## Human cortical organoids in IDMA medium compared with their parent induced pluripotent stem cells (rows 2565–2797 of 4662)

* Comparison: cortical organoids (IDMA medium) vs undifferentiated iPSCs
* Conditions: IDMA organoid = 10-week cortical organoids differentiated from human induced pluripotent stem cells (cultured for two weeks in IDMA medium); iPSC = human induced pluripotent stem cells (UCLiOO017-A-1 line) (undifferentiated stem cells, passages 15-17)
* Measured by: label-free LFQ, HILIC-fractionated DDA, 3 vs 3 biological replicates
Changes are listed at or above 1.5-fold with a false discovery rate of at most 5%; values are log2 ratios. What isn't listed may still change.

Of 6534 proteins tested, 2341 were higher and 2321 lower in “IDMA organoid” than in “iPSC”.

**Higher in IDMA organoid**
* MMAB, Corrinoid adenosyltransferase MMAB [Q96EY8]: +1.7, 3/3 agree
* CUL5, Cullin-5 [Q93034]: +1.7, 3/3 agree
* TAOK1, Serine/threonine-protein kinase TAO1 [Q7L7X3]: +1.7, 3/3 agree
* CEP170B, Centrosomal protein of 170 kDa protein B [Q9Y4F5]: +1.7, 3/3 agree
* OCRL, Inositol polyphosphate 5-phosphatase OCRL [Q01968]: +1.7, 3/3 agree
* RABEP1, Rab GTPase-binding effector protein 1 [Q15276]: +1.7, 3/3 agree
* TMEM126A, Transmembrane protein 126A [Q9H061]: +1.7, 3/3 agree
* KBTBD6, Kelch repeat and BTB domain-containing protein 6 [Q86V97]: +1.7, 3/3 agree
* AGPAT1, 1-acyl-sn-glycerol-3-phosphate acyltransferase alpha [Q99943]: +1.7, 3/3 agree
* FAM117B, Protein FAM117B [Q6P1L5]: +1.7, 3/3 agree
* ARPC1A, Actin related protein 2/3 complex subunit 1A [E9PF58]: +1.7, 3/3 agree
* RAB3D, Ras-related protein Rab-3D [O95716]: +1.7, 3/3 agree
* MPP2, MAGUK p55 subfamily member 2 [Q14168]: +1.7, 3/3 agree
* TMEM9, Proton-transporting V-type ATPase complex assembly regulator TMEM9 [Q9P0T7]: +1.7, 3/3 agree
* CRTC1, CREB-regulated transcription coactivator 1 [Q6UUV9]: +1.7, 3/3 agree
* SUCLG1, Succinate--CoA ligase [ADP/GDP-forming] subunit alpha, mitochondrial [P53597]: +1.7, 3/3 agree
* CYTH2, Cytohesin-2 [Q99418]: +1.7, 3/3 agree
* AGPAT4, 1-acyl-sn-glycerol-3-phosphate acyltransferase delta [Q9NRZ5]: +1.7, 3/3 agree
* SRSF12, Serine/arginine-rich splicing factor 12 [Q8WXF0]: +1.7, 3/3 agree
* PEA15, Astrocytic phosphoprotein PEA-15 [Q15121]: +1.6, 3/3 agree
* RAB5B, Ras-related protein Rab-5B [P61020]: +1.6, 3/3 agree
* RAP1GAP2, Rap1 GTPase-activating protein 2 [Q684P5]: +1.6, 3/3 agree
* GOT1, Aspartate aminotransferase, cytoplasmic [P17174]: +1.6, 3/3 agree
* LRRC57, Leucine-rich repeat-containing protein 57 [Q8N9N7]: +1.6, 3/3 agree
* ABI1, Abl interactor 1 [Q8IZP0]: +1.6, 3/3 agree
* AAK1, AP2-associated protein kinase 1 [Q2M2I8]: +1.6, 3/3 agree
* SDHA, Succinate dehydrogenase [ubiquinone] flavoprotein subunit, mitochondrial [P31040]: +1.6, 3/3 agree
* ZNF316, Zinc finger protein 316 [A6NFI3]: +1.6, 3/3 agree
* RAB4A, Ras-related protein Rab-4A [P20338]: +1.6, 3/3 agree
* CCDC90B, Coiled-coil domain-containing protein 90B, mitochondrial [Q9GZT6]: +1.6, 3/3 agree
* TBC1D17, TBC1 domain family member 17 [Q9HA65]: +1.6, 3/3 agree
* RASSF2, Ras association domain-containing protein 2 [P50749]: +1.6, 3/3 agree
* ARMC10, Armadillo repeat-containing protein 10 [Q8N2F6]: +1.6, 3/3 agree
* ENOPH1, Enolase-phosphatase E1 [Q9UHY7]: +1.6, 3/3 agree
* NDUFS6, NADH dehydrogenase [ubiquinone] iron-sulfur protein 6, mitochondrial [O75380]: +1.6, 3/3 agree
* EXOC2, Exocyst complex component 2 [Q96KP1]: +1.6, 3/3 agree
* HECTD3, E3 ubiquitin-protein ligase HECTD3 [Q5T447]: +1.6, 3/3 agree
* BAIAP2, BAR/IMD domain-containing adapter protein 2 [Q9UQB8]: +1.6, 3/3 agree
* DUSP3, Dual specificity protein phosphatase 3 [P51452]: +1.6, 3/3 agree
* UBR3, E3 ubiquitin-protein ligase UBR3 [Q6ZT12]: +1.6, 3/3 agree
* ARHGAP23, Rho GTPase-activating protein 23 [Q9P227]: +1.6, 3/3 agree
* TSG101, Tumor susceptibility gene 101 protein [Q99816]: +1.6, 3/3 agree
* LAMP1, Lysosome-associated membrane glycoprotein 1 [P11279]: +1.6, 3/3 agree
* SLC25A25, Mitochondrial adenyl nucleotide antiporter SLC25A25 [Q6KCM7]: +1.6, 3/3 agree
* UBE2Z, Ubiquitin-conjugating enzyme E2 Z [Q9H832]: +1.6, 3/3 agree
* VAT1, Synaptic vesicle membrane protein VAT-1 homolog [Q99536]: +1.6, 3/3 agree
* AGK, Acylglycerol kinase, mitochondrial [Q53H12]: +1.6, 3/3 agree
* DGUOK, Deoxyguanosine kinase, mitochondrial [Q16854]: +1.6, 3/3 agree
* ATP2B1, Plasma membrane calcium-transporting ATPase 1 [P20020]: +1.6, 3/3 agree
* DGAT1, Diacylglycerol O-acyltransferase 1 [O75907]: +1.6, 3/3 agree
* RTL8C/RTL8B, Retrotransposon Gag-like protein 8C [A6ZKI3]: +1.6, 3/3 agree
* H1-2, Histone H1.2 [P16403]: +1.6, 3/3 agree
* VPS18, Vacuolar protein sorting-associated protein 18 homolog [Q9P253]: +1.6, 3/3 agree
* CAMSAP1, Calmodulin-regulated spectrin-associated protein 1 [Q5T5Y3]: +1.6, 3/3 agree
* SRPK2, SRSF protein kinase 2 [P78362]: +1.6, 3/3 agree
* TMEM106B, Transmembrane protein 106B [Q9NUM4]: +1.6, 3/3 agree
* FBXO21, F-box only protein 21 [O94952]: +1.6, 3/3 agree
* RAB18, Ras-related protein Rab-18 [Q9NP72]: +1.6, 3/3 agree

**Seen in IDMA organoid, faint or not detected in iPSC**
* PLEKHM2, Pleckstrin homology domain-containing family M member 2 [Q8IWE5]: 3/3 replicates
* PTPN5, Tyrosine-protein phosphatase non-receptor type 5 [P54829]: 3/3 replicates
* SNX14, Sorting nexin-14 [Q9Y5W7]: 3/3 replicates
* GLCCI1, Glucocorticoid-induced transcript 1 protein [Q86VQ1]: 3/3 replicates
* CRELD1, Protein disulfide isomerase CRELD1 [Q96HD1]: 3/3 replicates
* GRAMD1B, Protein Aster-B [Q3KR37]: 3/3 replicates
* SMUG1, Single-strand selective monofunctional uracil DNA glycosylase [Q53HV7]: 3/3 replicates
* PTPRT, Receptor-type tyrosine-protein phosphatase T [O14522]: 3/3 replicates
* R3HCC1, R3H and coiled-coil domain-containing protein 1 [Q9Y3T6]: 3/3 replicates
* GDAP2, Ganglioside-induced differentiation-associated protein 2 [Q9NXN4]: 3/3 replicates
* KDM1B, Lysine-specific histone demethylase 2 [Q8NB78]: 3/3 replicates
* PCDHGB4/PCDHGB1, Protocadherin gamma-B4 [Q9UN71]: 3/3 replicates
* ADCK1, AarF domain-containing protein kinase 1 [Q86TW2]: 3/3 replicates
* DISP2, Protein dispatched homolog 2 [A7MBM2]: 3/3 replicates
* USP31, Ubiquitin carboxyl-terminal hydrolase 31 [Q70CQ4]: 3/3 replicates
* PLA2G6, 85/88 kDa calcium-independent phospholipase A2 [O60733]: 3/3 replicates
* C11orf54, Ester hydrolase C11orf54 [Q9H0W9]: 3/3 replicates
* ABCD2, ATP-binding cassette sub-family D member 2 [Q9UBJ2]: 3/3 replicates
* SLC25A20, Mitochondrial carnitine/acylcarnitine carrier protein [O43772]: 3/3 replicates
* PCDHGA3, Protocadherin gamma-A3 [Q9Y5H0]: 3/3 replicates
* ACVR2A, Activin receptor type-2A [P27037]: 3/3 replicates
* DERL2, Derlin-2 [Q9GZP9]: 3/3 replicates
* SPG21, Maspardin [Q9NZD8]: 3/3 replicates
* FAM89B, Leucine repeat adapter protein 25 [Q8N5H3]: 3/3 replicates
* RSPRY1, RING finger and SPRY domain-containing protein 1 [Q96DX4]: 3/3 replicates
* TMEM186, Transmembrane protein 186 [Q96B77]: 3/3 replicates
* USP30, Ubiquitin carboxyl-terminal hydrolase 30 [Q70CQ3]: 3/3 replicates
* MYT1L, Myelin transcription factor 1-like protein [Q9UL68]: 3/3 replicates
* TIMM22, Mitochondrial import inner membrane translocase subunit Tim22 [Q9Y584]: 3/3 replicates
* MBOAT2, Membrane-bound glycerophospholipid O-acyltransferase 2 [Q6ZWT7]: 3/3 replicates
* ST8SIA3, Alpha-N-acetylneuraminate alpha-2,8-sialyltransferase ST8SIA3 [O43173]: 3/3 replicates
* PMP2, Myelin P2 protein [P02689]: 3/3 replicates
* PRSS12, Neurotrypsin [P56730]: 3/3 replicates
* HNMT, Histamine N-methyltransferase [P50135]: 3/3 replicates
* LRRC14, Leucine-rich repeat-containing protein 14 [Q15048]: 3/3 replicates
* TBC1D14, TBC1 domain family member 14 [Q9P2M4]: 3/3 replicates
* PLCXD2, PI-PLC X domain-containing protein 2 [Q0VAA5]: 3/3 replicates
* USP46, Ubiquitin carboxyl-terminal hydrolase 46 [P62068]: 3/3 replicates
* DSTYK, Dual serine/threonine and tyrosine protein kinase [Q6XUX3]: 3/3 replicates
* PCDH9, Protocadherin-9 [Q9HC56]: 3/3 replicates
* SLC25A52, Mitochondrial nicotinamide adenine dinucleotide transporter SLC25A52 [Q3SY17]: 3/3 replicates
* DMWD, Dystrophia myotonica WD repeat-containing protein [Q09019]: 3/3 replicates
* ZNRF1, E3 ubiquitin-protein ligase ZNRF1 [Q8ND25]: 3/3 replicates
* B4GALT5, Beta-1,4-galactosyltransferase 5 [O43286]: 3/3 replicates
* SLC9A1, Sodium/hydrogen exchanger 1 [P19634]: 3/3 replicates
* SLC25A16, Solute carrier family 25 member 16 [P16260]: 3/3 replicates
* ST6GAL2, Beta-galactoside alpha-2,6-sialyltransferase 2 [Q96JF0]: 3/3 replicates
* DAGLB, Diacylglycerol lipase-beta [Q8NCG7]: 3/3 replicates
* ADAM23, Disintegrin and metalloproteinase domain-containing protein 23 [O75077]: 3/3 replicates
* MAP3K5, Mitogen-activated protein kinase kinase kinase 5 [Q99683]: 3/3 replicates
* NR2F1, COUP transcription factor 1 [P10589]: 3/3 replicates
* ANKRD13D, Ankyrin repeat domain-containing protein 13D [Q6ZTN6]: 3/3 replicates
* B3GALT2, Beta-1,3-galactosyltransferase 2 [O43825]: 3/3 replicates
* LRCH1, Leucine-rich repeat and calponin homology domain-containing protein 1 [Q9Y2L9]: 3/3 replicates
* THEM6, Protein THEM6 [Q8WUY1]: 3/3 replicates
* SMIM13, Small integral membrane protein 13 [P0DJ93]: 3/3 replicates
* SPOCK3, Testican-3 [Q9BQ16]: 3/3 replicates
* CLN5, Bis(monoacylglycero)phosphate synthase CLN5 [O75503]: 3/3 replicates

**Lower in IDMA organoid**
* ZW10, Centromere/kinetochore protein zw10 homolog [O43264]: -1.7, 3/3 agree
* RPL6, Large ribosomal subunit protein eL6 [Q02878]: -1.7, 3/3 agree
* NCL, Nucleolin [P19338]: -1.7, 3/3 agree
* USP8, Ubiquitin carboxyl-terminal hydrolase 8 [P40818]: -1.7, 3/3 agree
* CREBBP, CREB-binding protein [Q92793]: -1.7, 3/3 agree
* DHCR24, Delta(24)-sterol reductase [Q15392]: -1.7, 3/3 agree
* DDX50, ATP-dependent RNA helicase DDX50 [Q9BQ39]: -1.7, 3/3 agree
* YME1L1, ATP-dependent zinc metalloprotease YME1L1 [Q96TA2]: -1.7, 3/3 agree
* LEMD3, Inner nuclear membrane protein Man1 [Q9Y2U8]: -1.7, 3/3 agree
* MEPCE, 7SK snRNA methylphosphate capping enzyme [Q7L2J0]: -1.7, 3/3 agree
* MRPL45, Large ribosomal subunit protein mL45 [Q9BRJ2]: -1.7, 3/3 agree
* RBMX2, RNA-binding motif protein, X-linked 2 [Q9Y388]: -1.7, 2/2 agree
* RANBP2, E3 SUMO-protein ligase RanBP2 [P49792]: -1.7, 3/3 agree
* TMX2, Thioredoxin-related transmembrane protein 2 [Q9Y320]: -1.7, 3/3 agree
* N4BP2, NEDD4-binding protein 2 [Q86UW6]: -1.7, 3/3 agree
* POLA1, DNA polymerase alpha catalytic subunit [P09884]: -1.7, 2/2 agree
* SAP30BP, SAP30-binding protein [Q9UHR5]: -1.7, 3/3 agree
* CBX3, Chromobox protein homolog 3 [Q13185]: -1.7, 3/3 agree
* ALYREF, THO complex subunit 4 [Q86V81]: -1.7, 3/3 agree
* PRORP, Mitochondrial ribonuclease P catalytic subunit [O15091]: -1.7, 2/2 agree
* RPS19, Small ribosomal subunit protein eS19 [P39019]: -1.7, 3/3 agree
* PQBP1, Polyglutamine-binding protein 1 [O60828]: -1.7, 3/3 agree
* RPL7A, Large ribosomal subunit protein eL8 [P62424]: -1.7, 3/3 agree
* CYCS, Cytochrome c [P99999]: -1.7, 3/3 agree
* NUDT15, Nucleotide triphosphate diphosphatase NUDT15 [Q9NV35]: -1.7, 3/3 agree
* PNO1, RNA-binding protein PNO1 [Q9NRX1]: -1.7, 3/3 agree
* LAS1L, Ribosomal biogenesis protein LAS1L [Q9Y4W2]: -1.7, 3/3 agree
* EIF3I, Eukaryotic translation initiation factor 3 subunit I [Q13347]: -1.6, 3/3 agree
* PPWD1, Peptidylprolyl isomerase domain and WD repeat-containing protein 1 [Q96BP3]: -1.6, 3/3 agree
* LUC7L3, Luc7-like protein 3 [O95232]: -1.6, 3/3 agree
* CAPRIN1, Caprin-1 [Q14444]: -1.6, 3/3 agree
* INTS4, Integrator complex subunit 4 [Q96HW7]: -1.6, 3/3 agree
* CNN3, Calponin-3 [Q15417]: -1.6, 3/3 agree
* FHL3, Four and a half LIM domains protein 3 [Q13643]: -1.6, 3/3 agree
* FADS1, Acyl-CoA (8-3)-desaturase [A0A0A0MR51]: -1.6, 3/3 agree
* HK2, Hexokinase-2 [P52789]: -1.6, 3/3 agree
* B4GALT4, Beta-1,4-galactosyltransferase 4 [O60513]: -1.6, 3/3 agree
* SNRPA1, U2 small nuclear ribonucleoprotein A' [P09661]: -1.6, 3/3 agree
* TELO2, Telomere length regulation protein TEL2 homolog [Q9Y4R8]: -1.6, 3/3 agree
* SMARCA5, SWI/SNF-related matrix-associated actin-dependent regulator of chromatin subfamily A member 5 [O60264]: -1.6, 3/3 agree
* RPL13, Large ribosomal subunit protein eL13 [P26373]: -1.6, 3/3 agree
* PWP2, Periodic tryptophan protein 2 homolog [Q15269]: -1.6, 3/3 agree
* GOLPH3L, Golgi phosphoprotein 3-like [Q9H4A5]: -1.6, 2/2 agree
* EIF3E, Eukaryotic translation initiation factor 3 subunit E [P60228]: -1.6, 3/3 agree
* WASHC2C, WASH complex subunit 2C [Q9Y4E1]: -1.6, 3/3 agree
* NOSIP, Nitric oxide synthase-interacting protein [Q9Y314]: -1.6, 3/3 agree
* SMAP, Small acidic protein [O00193]: -1.6, 2/2 agree
* FIP1L1, Pre-mRNA 3'-end-processing factor FIP1 [Q6UN15]: -1.6, 3/3 agree
* SNW1, SNW domain-containing protein 1 [Q13573]: -1.6, 3/3 agree
* RNGTT, mRNA-capping enzyme [O60942]: -1.6, 3/3 agree
* GADD45GIP1, Large ribosomal subunit protein mL64 [Q8TAE8]: -1.6, 3/3 agree
* EIF1AD, Probable RNA-binding protein EIF1AD [Q8N9N8]: -1.6, 3/3 agree
* EIF3C/EIF3CL, Eukaryotic translation initiation factor 3 subunit C [Q99613]: -1.6, 3/3 agree
* MFAP1, Microfibrillar-associated protein 1 [P55081]: -1.6, 3/3 agree
* USP13, Ubiquitin carboxyl-terminal hydrolase 13 [Q92995]: -1.6, 2/2 agree
* BOD1, Biorientation of chromosomes in cell division protein 1 [Q96IK1]: -1.6, 3/3 agree
* DKC1, H/ACA ribonucleoprotein complex subunit DKC1 [O60832]: -1.6, 3/3 agree
* HAT1, Histone acetyltransferase type B catalytic subunit [O14929]: -1.6, 3/3 agree

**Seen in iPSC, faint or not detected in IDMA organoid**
* SNURF, SNRPN upstream reading frame protein [Q9Y675]: 3/3 replicates
* RMI2, RecQ-mediated genome instability protein 2 [Q96E14]: 3/3 replicates
* EPHA2, Ephrin type-A receptor 2 [P29317]: 3/3 replicates
* CEP350, Centrosome-associated protein 350 [Q5VT06]: 3/3 replicates
* GPATCH1, G patch domain-containing protein 1 [Q9BRR8]: 3/3 replicates
* MED11, Mediator of RNA polymerase II transcription subunit 11 [Q9P086]: 3/3 replicates
* SURF6, Surfeit locus protein 6 [O75683]: 3/3 replicates
* MED26, Mediator of RNA polymerase II transcription subunit 26 [O95402]: 3/3 replicates
* TRABD, TraB domain-containing protein [Q9H4I3]: 3/3 replicates
* FPGS, Folylpolyglutamate synthase, mitochondrial [Q05932]: 3/3 replicates
* POLR3H, DNA-directed RNA polymerase III subunit RPC8 [Q9Y535]: 3/3 replicates
* FYCO1, FYVE and coiled-coil domain-containing protein 1 [Q9BQS8]: 3/3 replicates
* RNF169, E3 ubiquitin-protein ligase RNF169 [Q8NCN4]: 3/3 replicates
* ZNF90, Zinc finger protein 90 [Q03938]: 3/3 replicates
* ORC6, Origin recognition complex subunit 6 [Q9Y5N6]: 3/3 replicates
* ZDHHC20, Palmitoyltransferase ZDHHC20 [Q5W0Z9]: 3/3 replicates
* TAF1C, TATA box-binding protein-associated factor RNA polymerase I subunit C [Q15572]: 3/3 replicates
* UGT8, 2-hydroxyacylsphingosine 1-beta-galactosyltransferase [Q16880]: 3/3 replicates
* MPP7, MAGUK p55 subfamily member 7 [Q5T2T1]: 3/3 replicates
* CLSPN, Claspin [Q9HAW4]: 3/3 replicates
* CCNT2, Cyclin-T2 [O60583]: 3/3 replicates
* MAD2L2, Mitotic spindle assembly checkpoint protein MAD2B [Q9UI95]: 3/3 replicates
* MED6, Mediator of RNA polymerase II transcription subunit 6 [O75586]: 3/3 replicates
* GMEB1, Glucocorticoid modulatory element-binding protein 1 [Q9Y692]: 3/3 replicates
* B3GNT7, UDP-GlcNAc:betaGal beta-1,3-N-acetylglucosaminyltransferase 7 [Q8NFL0]: 3/3 replicates
* POLR1F, DNA-directed RNA polymerase I subunit RPA43 [Q3B726]: 3/3 replicates
* FGFR2, Fibroblast growth factor receptor 2 [P21802]: 3/3 replicates
* SIPA1, Signal-induced proliferation-associated protein 1 [Q96FS4]: 3/3 replicates
* ARID4A, AT-rich interactive domain-containing protein 4A [P29374]: 3/3 replicates
* B3GNT2, N-acetyllactosaminide beta-1,3-N-acetylglucosaminyltransferase 2 [Q9NY97]: 3/3 replicates
* MBD4, Methyl-CpG-binding domain protein 4 [O95243]: 3/3 replicates
* TMA7B/TMA7, Translation machinery-associated protein 7B [A0A024R1R8]: 3/3 replicates
* PARP14, Protein mono-ADP-ribosyltransferase PARP14 [Q460N5]: 3/3 replicates
* RAB38, Ras-related protein Rab-38 [P57729]: 3/3 replicates
* ARAF, Serine/threonine-protein kinase A-Raf [P10398]: 3/3 replicates
* LCOR, Ligand-dependent corepressor [Q96JN0]: 3/3 replicates
* ZNF850, Zinc finger protein 850 [A8MQ14]: 3/3 replicates
* GPX7, Glutathione peroxidase 7 [Q96SL4]: 3/3 replicates
* EZH2, Histone-lysine N-methyltransferase EZH2 [Q15910]: 3/3 replicates
* P3H2, Prolyl 3-hydroxylase 2 [Q8IVL5]: 3/3 replicates
* EPB41L4B, Band 4.1-like protein 4B [Q9H329]: 3/3 replicates
* ACTN3, Alpha-actinin-3 [Q08043]: 3/3 replicates
* GEMIN8, Gem-associated protein 8 [Q9NWZ8]: 3/3 replicates
* PROSER1, Proline and serine-rich protein 1 [Q86XN7]: 3/3 replicates
* CCNL2, Cyclin-L2 [Q96S94]: 3/3 replicates
* RARRES2, Retinoic acid receptor responder protein 2 [Q99969]: 3/3 replicates
* RECQL4, ATP-dependent DNA helicase Q4 [O94761]: 3/3 replicates
* CTNNAL1, Alpha-catulin [Q9UBT7]: 3/3 replicates
* NR6A1, Nuclear receptor subfamily 6 group A member 1 [Q15406]: 3/3 replicates
* AMT, Aminomethyltransferase, mitochondrial [P48728]: 3/3 replicates
* LRCH3, DISP complex protein LRCH3 [Q96II8]: 3/3 replicates
* MYO10, Unconventional myosin-X [Q9HD67]: 3/3 replicates
* LGMN, Legumain [Q99538]: 3/3 replicates
* HERC5, E3 ISG15--protein ligase HERC5 [Q9UII4]: 3/3 replicates
* ZBTB3, Zinc finger and BTB domain-containing protein 3 [Q9H5J0]: 3/3 replicates
* CDC6, Cell division control protein 6 homolog [Q99741]: 3/3 replicates
* MRGBP, MRG/MORF4L-binding protein [Q9NV56]: 3/3 replicates
* BCL7B, B-cell CLL/lymphoma 7 protein family member B [Q9BQE9]: 3/3 replicates
* TRPT1, tRNA 2'-phosphotransferase 1 [Q86TN4]: 3/3 replicates